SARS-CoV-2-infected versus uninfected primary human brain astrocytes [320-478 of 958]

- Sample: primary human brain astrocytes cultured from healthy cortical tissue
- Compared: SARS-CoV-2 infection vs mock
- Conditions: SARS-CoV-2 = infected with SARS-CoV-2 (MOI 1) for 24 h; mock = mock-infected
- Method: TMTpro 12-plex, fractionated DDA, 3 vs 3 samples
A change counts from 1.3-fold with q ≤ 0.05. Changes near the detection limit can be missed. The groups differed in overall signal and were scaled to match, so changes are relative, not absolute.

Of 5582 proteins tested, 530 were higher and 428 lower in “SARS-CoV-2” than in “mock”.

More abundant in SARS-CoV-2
- WTAP – Pre-mRNA-splicing regulator WTAP [1.5-fold, 3/3 agree, q=0.01]
- S100A13 – Protein S100-A13 [1.5-fold, 3/3 agree, q=0.04]
- MAFG – Transcription factor MafG [1.5-fold, 3/3 agree, q=0.01]
- THOC7 – THO complex subunit 7 [1.5-fold, 3/3 agree, q=0.02]
- CFH – Complement factor H [1.5-fold, 3/3 agree, q=0.05]
- KPNA2 – Importin subunit alpha-1 [1.5-fold, 3/3 agree, q=0.01]
- STOML2 – Stomatin-like protein 2, mitochondrial [1.5-fold, 3/3 agree, q=0.01]
- IMPDH1 – Inosine-5'-monophosphate dehydrogenase 1 [1.5-fold, 3/3 agree, q=0.01]
- OCIAD1 – OCIA domain-containing protein 1 [1.5-fold, 3/3 agree, q=0.01]
- CACTIN – Splicing factor Cactin [1.5-fold, 3/3 agree, q=0.02]
- IKBKG – NF-kappa-B essential modulator [1.5-fold, 3/3 agree, q=0.02]
- HLA-DQB1 – HLA class II histocompatibility antigen, DQ beta 1 chain [1.5-fold, 3/3 agree, q=0.02]
- AKAP8 – A-kinase anchor protein 8 [1.5-fold, 3/3 agree, q=0.01]
- C5orf24 – UPF0461 protein C5orf24 [1.5-fold, 3/3 agree, q=0.03]
- HSPA2 – Heat shock-related 70 kDa protein 2 [1.5-fold, 3/3 agree, q=0.02]
- BIN1 – Myc box-dependent-interacting protein 1 [1.5-fold, 3/3 agree, q=0.02]
- RCN2 – Reticulocalbin-2 [1.5-fold, 3/3 agree, q=0.01]
- SMDT1 – Essential MCU regulator, mitochondrial [1.5-fold, 3/3 agree, q=0.01]
- PAPLN – Papilin [1.5-fold, 3/3 agree, q=0.02]
- AK3 – GTP:AMP phosphotransferase AK3, mitochondrial [1.5-fold, 3/3 agree, q=0.01]
- DDX60L – Probable ATP-dependent RNA helicase DDX60-like [1.5-fold, 3/3 agree, q=0.04]
- LYZ – Lysozyme C [1.5-fold, 3/3 agree, q=0.02]
- COA3 – Cytochrome c oxidase assembly factor 3 homolog, mitochondrial [1.5-fold, 3/3 agree, q=0.01]
- ZPR1 – Zinc finger protein ZPR1 [1.5-fold, 3/3 agree, q=0.01]
- SDHB – Succinate dehydrogenase [ubiquinone] iron-sulfur subunit, mitochondrial [1.5-fold, 3/3 agree, q=0.01]
- HLA-G – HLA class I histocompatibility antigen, alpha chain G [1.5-fold, 3/3 agree, q=0.02]
- PRDM16 – Histone-lysine N-methyltransferase PRDM16 [1.5-fold, 3/3 agree, q=0.03]
- LSM4 – U6 snRNA-associated Sm-like protein LSm4 [1.5-fold, 3/3 agree, q=0.01]
- TTN – Titin [1.5-fold, 3/3 agree, q=0.04]
- ITPA – Inosine triphosphate pyrophosphatase [1.5-fold, 3/3 agree, q=0.01]
- GALE – UDP-glucose 4-epimerase [1.5-fold, 3/3 agree, q=0.02]
- DLG3 – Disks large homolog 3 [1.5-fold, 3/3 agree, q=0.01]
- FOLH1 – Glutamate carboxypeptidase 2 [1.5-fold, 3/3 agree, q=0.02]
- CDC42EP4 – Cdc42 effector protein 4 [1.5-fold, 3/3 agree, q=0.02]
- TTYH3 – Protein tweety homolog 3 [1.5-fold, 3/3 agree, q=0.02]
- WBP11 – WW domain-binding protein 11 [1.5-fold, 3/3 agree, q=0.02]
- EIF5A – Eukaryotic translation initiation factor 5A-1 [1.5-fold, 3/3 agree, q=0.03]
- COQ9 – Ubiquinone biosynthesis protein COQ9, mitochondrial [1.5-fold, 3/3 agree, q=0.02]
- RPL37 – Large ribosomal subunit protein eL37 [1.5-fold, 3/3 agree, q=0.03]
- PGRMC1 – Membrane-associated progesterone receptor component 1 [1.5-fold, 3/3 agree, q=0.01]
- CNPY3 – Protein canopy homolog 3 [1.5-fold, 3/3 agree, q=0.01]
- CLIP2 – CAP-Gly domain-containing linker protein 2 [1.5-fold, 3/3 agree, q=0.01]
- TUBB4B – Tubulin beta-4B chain [1.5-fold, 3/3 agree, q=0.01]
- GPM6B – Neuronal membrane glycoprotein M6-b [1.5-fold, 3/3 agree, q=0.04]
- POM121 – Nuclear envelope pore membrane protein POM 121 [1.5-fold, 3/3 agree, q=0.05]
- ISCA2 – Iron-sulfur cluster assembly 2 homolog, mitochondrial [1.5-fold, 3/3 agree, q=0.01]
- NTPCR – Cancer-related nucleoside-triphosphatase [1.5-fold, 3/3 agree, q=0.02]
- KHDRBS1 – KH domain-containing, RNA-binding, signal transduction-associated protein 1 [1.5-fold, 3/3 agree, q=0.04]
- CRTAC1 – Cartilage acidic protein 1 [1.5-fold, 3/3 agree, q=0.03]
- SET – Protein SET [1.5-fold, 3/3 agree, q=0.01]
- TAF15 – TATA-binding protein-associated factor 2N [1.5-fold, 3/3 agree, q=0.02]
- CP – Ceruloplasmin [1.5-fold, 3/3 agree, q=0.01]
- CREB1 – Cyclic AMP-responsive element-binding protein 1 [1.5-fold, 3/3 agree, q=0.02]
- PRTFDC1 – Phosphoribosyltransferase domain-containing protein 1 [1.5-fold, 3/3 agree, q=0.02]
- STRBP – Spermatid perinuclear RNA-binding protein [1.5-fold, 3/3 agree, q=0.04]
- HTRA1 – Serine protease HTRA1 [1.5-fold, 3/3 agree, q=0.04]
- MFAP1 – Microfibrillar-associated protein 1 [1.5-fold, 3/3 agree, q=0.01]
- GBP2 – Guanylate-binding protein 2 [1.5-fold, 3/3 agree, q=0.02]
- PHLDA1 – Pleckstrin homology-like domain family A member 1 [1.5-fold, 3/3 agree, q=0.04]
- NOLC1 – Nucleolar and coiled-body phosphoprotein 1 [1.5-fold, 3/3 agree, q=0.01]
- KIF4A – Chromosome-associated kinesin KIF4A [1.5-fold, 3/3 agree, q=0.02]
- FAM98B – Protein FAM98B [1.5-fold, 3/3 agree, q=0.01]
- COX6B1 – Cytochrome c oxidase subunit 6B1 [1.5-fold, 3/3 agree, q=0.02]
- NME2 – Nucleoside diphosphate kinase B [1.5-fold, 3/3 agree, q=0.01]
- PQBP1 – Polyglutamine-binding protein 1 [1.5-fold, 3/3 agree, q=0.01]
- SPG11 – Spatacsin [1.5-fold, 3/3 agree, q=0.05]
- DNAJC9 – DnaJ homolog subfamily C member 9 [1.5-fold, 3/3 agree, q=0.03]
- CBX3 – Chromobox protein homolog 3 [1.5-fold, 3/3 agree, q=0.01]
- SERPINB8 – Serpin B8 [1.5-fold, 3/3 agree, q=0.01]
- GRPEL1 – GrpE protein homolog 1, mitochondrial [1.5-fold, 3/3 agree, q=0.01]
- B4GALT5 – Beta-1,4-galactosyltransferase 5 [1.5-fold, 3/3 agree, q=0.05]
- TSPAN3 – Tetraspanin-3 [1.5-fold, 3/3 agree, q=0.02]
- COA7 – Cytochrome c oxidase assembly factor 7 [1.5-fold, 3/3 agree, q=0.02]
- ESF1 – ESF1 homolog [1.5-fold, 3/3 agree, q=0.01]
- BCL7B – B-cell CLL/lymphoma 7 protein family member B [1.5-fold, 3/3 agree, q=0.02]
- PHB1 – Prohibitin 1 [1.5-fold, 3/3 agree, q=0.01]
- COX7A2 – Cytochrome c oxidase subunit 7A2, mitochondrial [1.5-fold, 3/3 agree, q=0.02]
- GMFB – Glia maturation factor beta [1.5-fold, 3/3 agree, q=0.01]
- GOLIM4 – Golgi integral membrane protein 4 [1.5-fold, 3/3 agree, q=0.01]

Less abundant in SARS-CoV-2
- COLGALT1 – Procollagen galactosyltransferase 1 [1.5-fold, 3/3 agree, q=0.01]
- TGFB2 – Transforming growth factor beta-2 proprotein [1.5-fold, 3/3 agree, q=0.01]
- GLS – Glutaminase kidney isoform, mitochondrial [1.5-fold, 3/3 agree, q=0.01]
- RNF121 – E3 ubiquitin ligase RNF121 [1.5-fold, 3/3 agree, q=0.01]
- PPIC – Peptidyl-prolyl cis-trans isomerase C [1.5-fold, 3/3 agree, q=0.01]
- MT-CO3 – Cytochrome c oxidase subunit 3 [1.5-fold, 3/3 agree, q=0.01]
- NFASC – Neurofascin [1.5-fold, 3/3 agree, q=0.01]
- OSBPL10 – Oxysterol-binding protein-related protein 10 [1.5-fold, 3/3 agree, q=0.02]
- GGH – Gamma-glutamyl hydrolase [1.5-fold, 3/3 agree, q=0.02]
- PIGQ – Phosphatidylinositol N-acetylglucosaminyltransferase subunit Q [1.5-fold, 3/3 agree, q=0.02]
- TRAM1 – Translocating chain-associated membrane protein 1 [1.5-fold, 3/3 agree, q=0.04]
- GNA11 – Guanine nucleotide-binding protein subunit alpha-11 [1.5-fold, 3/3 agree, q=0.02]
- CYFIP1 – Cytoplasmic FMR1-interacting protein 1 [1.5-fold, 3/3 agree, q=0.02]
- DCTN5 – Dynactin subunit 5 [1.5-fold, 3/3 agree, q=0.03]
- PCYOX1 – Prenylcysteine oxidase 1 [1.5-fold, 3/3 agree, q=0.01]
- PPFIA4 – Liprin-alpha-4 [1.5-fold, 3/3 agree, q=0.02]
- PRSS23 – Serine protease 23 [1.5-fold, 3/3 agree, q=0.02]
- STK38L – Serine/threonine-protein kinase 38-like [1.5-fold, 3/3 agree, q=0.01]
- MAPK1 – Mitogen-activated protein kinase 1 [1.5-fold, 3/3 agree, q=0.01]
- HSPA12A – Heat shock 70 kDa protein 12A [1.5-fold, 3/3 agree, q=0.01]
- YIPF5 – Protein YIPF5 [1.5-fold, 3/3 agree, q=0.04]
- EIF2AK3 – Eukaryotic translation initiation factor 2-alpha kinase 3 [1.5-fold, 3/3 agree, q=0.02]
- GSN – Gelsolin [1.5-fold, 3/3 agree, q=0.01]
- NEXN – Nexilin [1.5-fold, 3/3 agree, q=0.01]
- GBA1 – Lysosomal acid glucosylceramidase [1.5-fold, 3/3 agree, q=0.01]
- FLNA – Filamin-A [1.5-fold, 3/3 agree, q=0.01]
- ITGB5 – Integrin beta-5 [1.5-fold, 3/3 agree, q=0.01]
- RMDN2 – Regulator of microtubule dynamics protein 2 [1.5-fold, 3/3 agree, q=0.01]
- NARS1 – Asparagine--tRNA ligase, cytoplasmic [1.5-fold, 3/3 agree, q=0.01]
- LCLAT1 – Lysocardiolipin acyltransferase 1 [1.5-fold, 3/3 agree, q=0.01]
- HSD17B12 – Very-long-chain 3-oxoacyl-CoA reductase [1.5-fold, 3/3 agree, q=0.02]
- ASCC3 – Activating signal cointegrator 1 complex subunit 3 [1.5-fold, 3/3 agree, q=0.01]
- IARS1 – Isoleucine--tRNA ligase, cytoplasmic [1.5-fold, 3/3 agree, q=0.02]
- HLCS – Biotin--protein ligase [1.5-fold, 3/3 agree, q=0.02]
- AP1G1 – AP-1 complex subunit gamma-1 [1.5-fold, 3/3 agree, q=0.01]
- MYO1C – Unconventional myosin-Ic [1.5-fold, 3/3 agree, q=0.01]
- GARS1 – Glycine--tRNA ligase [1.5-fold, 3/3 agree, q=0.02]
- NCKAP1 – Nck-associated protein 1 [1.5-fold, 3/3 agree, q=0.03]
- FN3KRP – Ketosamine-3-kinase [1.5-fold, 3/3 agree, q=0.02]
- PRDM2 – PR domain zinc finger protein 2 [1.5-fold, 3/3 agree, q=0.04]
- GNB4 – Guanine nucleotide-binding protein subunit beta-4 [1.5-fold, 3/3 agree, q=0.01]
- MT-ND4 – NADH-ubiquinone oxidoreductase chain 4 [1.5-fold, 3/3 agree, q=0.02]
- CDK13 – Cyclin-dependent kinase 13 [1.5-fold, 3/3 agree, q=0.04]
- PARVA – Alpha-parvin [1.5-fold, 3/3 agree, q=0.01]
- MAN2A1 – Alpha-mannosidase 2 [1.5-fold, 3/3 agree, q=0.03]
- RAB23 – Ras-related protein Rab-23 [1.5-fold, 3/3 agree, q=0.01]
- SLC27A1 – Long-chain fatty acid transport protein 1 [1.5-fold, 3/3 agree, q=0.01]
- ACOT1 – Acyl-coenzyme A thioesterase 1 [1.5-fold, 3/3 agree, q=0.04]
- ALDH1L2 – Mitochondrial 10-formyltetrahydrofolate dehydrogenase [1.5-fold, 3/3 agree, q=0.02]
- CHURC1 – Protein Churchill [1.5-fold, 3/3 agree, q=0.02]
- EPB41L1 – Band 4.1-like protein 1 [1.4-fold, 3/3 agree, q=0.03]
- RP2 – Protein XRP2 [1.4-fold, 3/3 agree, q=0.02]
- CAPG – Macrophage-capping protein [1.4-fold, 3/3 agree, q=0.01]
- SNTB2 – Beta-2-syntrophin [1.4-fold, 3/3 agree, q=0.01]
- SOAT1 – Sterol O-acyltransferase 1 [1.4-fold, 3/3 agree, q=0.01]
- CYCS – Cytochrome c [1.4-fold, 3/3 agree, q=0.04]
- ACTR2 – Actin-related protein 2 [1.4-fold, 3/3 agree, q=0.01]
- EIF2B1 – Translation initiation factor eIF2B subunit alpha [1.4-fold, 3/3 agree, q=0.01]
- DNAJB4 – DnaJ homolog subfamily B member 4 [1.4-fold, 3/3 agree, q=0.03]
- YIF1B – Protein YIF1B [1.4-fold, 3/3 agree, q=0.03]
- CERCAM – Inactive glycosyltransferase 25 family member 3 [1.4-fold, 3/3 agree, q=0.01]
- ELMOD2 – ELMO domain-containing protein 2 [1.4-fold, 3/3 agree, q=0.01]
- SBDS – Ribosome maturation protein SBDS [1.4-fold, 3/3 agree, q=0.01]
- FBLIM1 – Filamin-binding LIM protein 1 [1.4-fold, 3/3 agree, q=0.02]
- PRKAG1 – 5'-AMP-activated protein kinase subunit gamma-1 [1.4-fold, 3/3 agree, q=0.01]
- RPL30 – Large ribosomal subunit protein eL30 [1.4-fold, 3/3 agree, q=0.01]
- GNB1 – Guanine nucleotide-binding protein G(I)/G(S)/G(T) subunit beta-1 [1.4-fold, 3/3 agree, q=0.01]
- MAN1B1 – Endoplasmic reticulum mannosyl-oligosaccharide 1,2-alpha-mannosidase [1.4-fold, 3/3 agree, q=0.02]
- TRIM14 – Tripartite motif-containing protein 14 [1.4-fold, 3/3 agree, q=0.02]
- ASNS – Asparagine synthetase [glutamine-hydrolyzing] [1.4-fold, 3/3 agree, q=0.01]
- YKT6 – Synaptobrevin homolog YKT6 [1.4-fold, 3/3 agree, q=0.02]
- SEC23A – Protein transport protein Sec23A [1.4-fold, 3/3 agree, q=0.01]
- CORO2B – Coronin-2B [1.4-fold, 3/3 agree, q=0.03]
- TBC1D23 – TBC1 domain family member 23 [1.4-fold, 3/3 agree, q=0.02]
- CAPZA2 – F-actin-capping protein subunit alpha-2 [1.4-fold, 3/3 agree, q=0.01]
- PXDN – Peroxidasin homolog [1.4-fold, 3/3 agree, q=0.02]
- REEP3 – Receptor expression-enhancing protein 3 [1.4-fold, 3/3 agree, q=0.01]
- CLTC – Clathrin heavy chain 1 [1.4-fold, 3/3 agree, q=0.02]
- NAGK – N-acetyl-D-glucosamine kinase [1.4-fold, 3/3 agree, q=0.02]
- AP2M1 – AP-2 complex subunit mu [1.4-fold, 3/3 agree, q=0.01]